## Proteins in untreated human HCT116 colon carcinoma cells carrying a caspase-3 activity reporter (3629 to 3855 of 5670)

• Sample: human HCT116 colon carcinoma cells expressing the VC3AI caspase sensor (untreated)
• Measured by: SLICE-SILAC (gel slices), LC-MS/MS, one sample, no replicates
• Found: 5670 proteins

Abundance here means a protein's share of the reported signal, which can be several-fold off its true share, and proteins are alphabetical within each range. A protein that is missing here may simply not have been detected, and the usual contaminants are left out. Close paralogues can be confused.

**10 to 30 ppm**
• Alanine--tRNA ligase, mitochondrial (AARS2)
• Acyl-CoA-binding domain-containing protein 6 (ACBD6)
• Acyl-coenzyme A thioesterase 8 (ACOT8)
• Acylphosphatase-2 (ACYP2)
• A-kinase anchor protein 17A (AKAP17A)
• RAC-alpha serine/threonine-protein kinase (AKT1)
• ADP-ribosylation factor GTPase-activating protein 3 (ARFGAP3)
• ADP-ribosylation factor-like protein 5B (ARL5B)
• Arginyl-tRNA--protein transferase 1 (ATE1)
• Biorientation of chromosomes in cell division protein 1-like 1 (BOD1L1)
• Lys-63-specific deubiquitinase BRCC36 (BRCC3)
• Ashwin (C2orf49)
• Coiled-coil domain-containing protein 137 (CCDC137)
• Centrosomal protein of 131 kDa (CEP131)
• Centrosomal protein 43 (CEP43)
• Chondroitin sulfate synthase 2 (CHPF)
• 2-methoxy-6-polyprenyl-1,4-benzoquinol methylase, mitochondrial (COQ5)
• Diacylglycerol O-acyltransferase 1 (DGAT1)
• DnaJ homolog subfamily B member 12 (DNAJB12)
• Dual specificity protein phosphatase 12 (DUSP12)
• Segment polarity protein dishevelled homolog DVL-2 (DVL2)
• Translation initiation factor eIF2B subunit gamma (EIF2B3)
• Eukaryotic translation initiation factor 4E type 2 (EIF4E2)
• Endoplasmic reticulum aminopeptidase 1 (ERAP1)
• FAST kinase domain-containing protein 5, mitochondrial (FASTKD5)
• F-box/LRR-repeat protein 18 (FBXL18)
• rRNA-processing protein FCF1 homolog (FCF1)
• Galactose mutarotase (GALM)
• Glutamyl-tRNA(Gln) amidotransferase subunit C, mitochondrial (GATC)
• Glutamine amidotransferase-like class 1 domain-containing protein 1 (GATD1)
• Alpha-galactosidase A (GLA)
• Beta-galactosidase (GLB1)
• Ganglioside GM2 activator (GM2A)
• Probable glutathione peroxidase 8 (GPX8)
• HEAT repeat-containing protein 3 (HEATR3)
• Probable E3 ubiquitin-protein ligase HERC1 (HERC1)
• Histone PARylation factor 1 (HPF1)
• HCLS1-binding protein 3 (HS1BP3)
• Phosphatidylinositol 3,4,5-trisphosphate 5-phosphatase 2 (INPPL1)
• Interferon regulatory factor 2-binding protein 1 (IRF2BP1)
• Galectin-8 (LGALS8)
• Membrane-associated guanylate kinase, WW and PDZ domain-containing protein 1 (MAGI1)
• Methylcrotonoyl-CoA carboxylase subunit alpha, mitochondrial (MCCC1)
• Menin (MEN1)
• N(6)-adenosine-methyltransferase non-catalytic subunit METTL14 (METTL14)
• MICAL-like protein 1 (MICALL1)
• Large ribosomal subunit protein uL30m (MRPL30)
• Large ribosomal subunit protein mL62 (MRPL58)
• Small ribosomal subunit protein uS12m (MRPS12)
• Methylsterol monooxygenase 1 (MSMO1)
• Metastasis-associated protein MTA3 (MTA3)
• Kinetochore protein NDC80 homolog (NDC80)
• Adaptin ear-binding coat-associated protein 2 (NECAP2)
• NmrA-like family domain-containing protein 1 (NMRAL1)
• ADP-ribose pyrophosphatase, mitochondrial (NUDT9)
• ADP-ribose glycohydrolase OARD1 (OARD1)
• Propionyl-CoA carboxylase beta chain, mitochondrial (PCCB)
• PIN2/TERF1-interacting telomerase inhibitor 1 (PINX1)
• 1-phosphatidylinositol 4,5-bisphosphate phosphodiesterase gamma-1 (PLCG1)
• DNA polymerase subunit gamma-1 (POLG)
• Protein phosphatase 1 regulatory subunit 21 (PPP1R21)
• Serine/threonine-protein kinase D2 (PRKD2)
• 26S proteasome non-ATPase regulatory subunit 10 (PSMD10)
• Prostaglandin F2 receptor negative regulator (PTGFRN)
• Ras-related protein Rab-4A (RAB4A)
• RalA-binding protein 1 (RALBP1)
• Ran-binding protein 6 (RANBP6)
• Ras GTPase-activating protein 1 (RASA1)
• REST corepressor 1 (RCOR1)
• RANBP2-like and GRIP domain-containing protein 8 (RGPD8/RGPD5)
• Mitochondrial Rho GTPase 2 (RHOT2)
• Serine/threonine-protein kinase RIO1 (RIOK1)
• Ras-related GTP-binding protein A (RRAGA/RRAGB)
• Ras-related GTP-binding protein C (RRAGC/RRAGD)
• SEC14-like protein 2 (SEC14L2)
• Protein transport protein Sec61 subunit gamma (SEC61G)
• E3 ubiquitin-protein ligase SH3RF1 (SH3RF1)
• Schlafen family member 5 (SLFN5)
• Acid sphingomyelinase-like phosphodiesterase 3b (SMPDL3B)
• Kinetochore protein Spc25 (SPC25)
• Protein SPT2 homolog (SPTY2D1)
• Surfeit locus protein 1 (SURF1)
• Protein TASOR 2 (TASOR2)
• tRNA (32-2'-O)-methyltransferase regulator THADA (THADA)
• Threonine synthase-like 1 (THNSL1)
• Thiol S-methyltransferase TMT1B (TMT1B)
• Tumor protein p63-regulated gene 1-like protein (TPRG1L)
• U5 small nuclear ribonucleoprotein TSSC4 (TSSC4)
• Tetratricopeptide repeat protein 17 (TTC17)
• Gamma-tubulin complex component 4 (TUBGCP4)
• Terminal uridylyltransferase 7 (TUT7)
• Thioredoxin, mitochondrial (TXN2)
• Thioredoxin reductase 2, mitochondrial (TXNRD2)
• Ubiquitin-conjugating enzyme E2 Q1 (UBE2Q1)
• UBX domain-containing protein 6 (UBXN6)
• Ubiquitin carboxyl-terminal hydrolase 34 (USP34)
• Vang-like protein 1 (VANGL1)
• Spermatogenesis-defective protein 39 homolog (VIPAS39)
• Serine/threonine-protein kinase VRK2 (VRK2)
• Visinin-like protein 1 (VSNL1)
• Protein YIF1B (YIF1B)

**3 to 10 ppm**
• Short-chain specific acyl-CoA dehydrogenase, mitochondrial (ACADS)
• Acyl-CoA-binding domain-containing protein 5 (ACBD5)
• ADP-ribosylation factor-like protein 15 (ARL15)
• ADP-ribosylation factor-like protein 8A (ARL8A)
• BAG family molecular chaperone regulator 5 (BAG5)
• Beclin-1 (BECN1)
• Uncharacterized protein C1orf122 (C1orf122)
• Phospholipid transfer protein C2CD2L (C2CD2L)
• G1/S-specific cyclin-D1 (CCND1)
• Cyclin-H (CCNH)
• Centrosomal protein of 170 kDa protein B (CEP170B)
• Cilia- and flagella-associated protein 298 (CFAP298)
• CGG triplet repeat-binding protein 1 (CGGBP1)
• MICOS complex subunit MIC25 (CHCHD6)
• Charged multivesicular body protein 1b (CHMP1B)
• Protein disulfide isomerase CRELD2 (CRELD2)
• Cysteine-rich protein 2 (CRIP2)
• Casein kinase I isoform delta (CSNK1D)
• Dynactin subunit 6 (DCTN6)
• Putative pre-mRNA-splicing factor ATP-dependent RNA helicase DHX32 (DHX32)
• Dynein axonemal assembly factor 10 (DNAAF10)
• Dedicator of cytokinesis protein 1 (DOCK1)
• Histone-lysine N-methyltransferase EHMT1 (EHMT1)
• Probable RNA-binding protein EIF1AD (EIF1AD)
• Elongator complex protein 6 (ELP6)
• Epithelial splicing regulatory protein 2 (ESRP2)
• Electron transfer flavoprotein-ubiquinone oxidoreductase, mitochondrial (ETFDH)
• Exocyst complex component 4 (EXOC4)
• Fumarylacetoacetase (FAH)
• FH1/FH2 domain-containing protein 1 (FHOD1)
• Forkhead box protein K2 (FOXK2)
• Lysophospholipase D GDPD1 (GDPD1)
• mRNA export factor GLE1 (GLE1)
• GMP reductase 1 (GMPR)
• General transcription factor IIH subunit 2-like protein (GTF2H2C/GTF2H2)
• Translation factor GUF1, mitochondrial (GUF1)
• 2-hydroxyacyl-CoA lyase 1 (HACL1)
• 3-keto-steroid reductase/17-beta-hydroxysteroid dehydrogenase 7 (HSD17B7)
• Heat shock factor protein 1 (HSF1)
• Integrator complex subunit 8 (INTS8)
• Ras GTPase-activating-like protein IQGAP3 (IQGAP3)
• Iron-sulfur cluster assembly 2 homolog, mitochondrial (ISCA2)
• BTB/POZ domain-containing protein KCTD5 (KCTD5)
• Lysine-specific demethylase 2A (KDM2A)
• Lethal(3)malignant brain tumor-like protein 3 (L3MBTL3)
• Leucine carboxyl methyltransferase 1 (LCMT1)
• VIP36-like protein (LMAN2L)
• DISP complex protein LRCH3 (LRCH3)
• Leucine-rich repeat and WD repeat-containing protein 1 (LRWD1)
• Enoyl-[acyl-carrier-protein] reductase, mitochondrial (MECR)
• Mediator of RNA polymerase II transcription subunit 1 (MED1)
• E3 ubiquitin-protein ligase Midline-1 (MID1)
• MORF4 family-associated protein 1 (MRFAP1)
• MRG/MORF4L-binding protein (MRGBP)
• Methylthioribose-1-phosphate isomerase (MRI1)
• Large ribosomal subunit protein bL33m (MRPL33)
• Large ribosomal subunit protein mL54 (MRPL54)
• Microtubule-associated tumor suppressor 1 (MTUS1)
• Unconventional myosin-Vc (MYO5C)
• NBAS subunit of NRZ tethering complex (NBAS)
• Adaptin ear-binding coat-associated protein 1 (NECAP1)
• Nuclear factor 1 C-type (NFIC)
• Nucleolar protein 8 (NOL8)
• Nucleotide triphosphate diphosphatase NUDT15 (NUDT15)
• Occludin (OCLN)
• Polyadenylate-binding protein 1-like (PABPC1L)
• Phosphofurin acidic cluster sorting protein 1 (PACS1)
• InaD-like protein (PATJ)
• Pterin-4-alpha-carbinolamine dehydratase 2 (PCBD2)
• Protocadherin-11 Y-linked (PCDH11Y/PCDH11X)
• Prenylcysteine oxidase 1-like (PCYOX1L)
• Phosducin-like protein (PDCL)
• p53 and DNA damage-regulated protein 1 (PDRG1)
• Lysine-specific demethylase PHF2 (PHF2)
• Pleckstrin homology-like domain family B member 2 (PHLDB2)
• Cytosolic phospholipase A2 (PLA2G4A)
• Pleckstrin-2 (PLEK2)
• Prostaglandin reductase 2 (PTGR2)
• Pumilio homolog 2 (PUM2)
• Rab GTPase-binding effector protein 2 (RABEP2)
• Guanine nucleotide exchange factor MSS4 (RABIF)
• RNA-binding protein 27 (RBM27)
• RNA-binding protein 45 (RBM45)
• RNA-binding protein 7 (RBM7)
• RNA binding motif protein, X-linked-like-1 (RBMXL1)
• Rapamycin-insensitive companion of mTOR (RICTOR)
• Serine/threonine-protein kinase RIO3 (RIOK3)
• Required for meiotic nuclear division protein 1 homolog (RMND1)
• Active regulator of SIRT1 (RPS19BP1)
• Ribonucleoside-diphosphate reductase subunit M2 B (RRM2B)
• Ribosomal RNA processing protein 36 homolog (RRP36)
• Ribosomal RNA-processing protein 8 (RRP8)
• Arginine/serine-rich coiled-coil protein 2 (RSRC2)
• Sacsin (SACS)
• Suppressor APC domain-containing protein 2 (SAPCD2)
• Secernin-2 (SCRN2)
• Selenoprotein H (SELENOH)
• Splicing factor, suppressor of white-apricot homolog (SFSWAP)
• Sigma non-opioid intracellular receptor 1 (SIGMAR1)
• NAD-dependent protein deacylase sirtuin-5, mitochondrial (SIRT5)
• Mitochondrial ornithine transporter 1 (SLC25A15)
• Structural maintenance of chromosomes protein 6 (SMC6)
• Smoothelin (SMTN)
• Protein phosphatase Slingshot homolog 3 (SSH3)
• Cohesin subunit SA-1 (STAG1)
• Serine/threonine-protein kinase 10 (STK10)
• Synaptotagmin-1 (SYT1)
• Transcription initiation factor TFIID subunit 2 (TAF2)
• Transcription initiation factor TFIID subunit 9 (TAF9/TAF9B)
• TBC1 domain family member 8B (TBC1D8B)
• Sigma intracellular receptor 2 (TMEM97)
• Tumor necrosis factor alpha-induced protein 2 (TNFAIP2)
• Mitochondrial import receptor subunit TOM6 homolog (TOMM6)
• Trafficking protein particle complex subunit 2-like protein (TRAPPC2L)
• E3 ubiquitin-protein ligase TRIM56 (TRIM56)
• Transcription termination factor 2 (TTF2)
• Ubiquitin-conjugating enzyme E2 G2 (UBE2G2)
• Putative E3 ubiquitin-protein ligase UBR7 (UBR7)
• Uridine-cytidine kinase-like 1 (UCKL1)
• Uridine phosphorylase 1 (UPP1)
• Ubiquitin carboxyl-terminal hydrolase 36 (USP36)
• Valine--tRNA ligase, mitochondrial (VARS2)
• Vacuolar protein sorting-associated protein 53 homolog (VPS53)
• Endoribonuclease YbeY (YBEY)
• Zinc finger FYVE domain-containing protein 16 (ZFYVE16)
• MYND-type zinc finger-containing chromatin reader ZMYND8 (ZMYND8)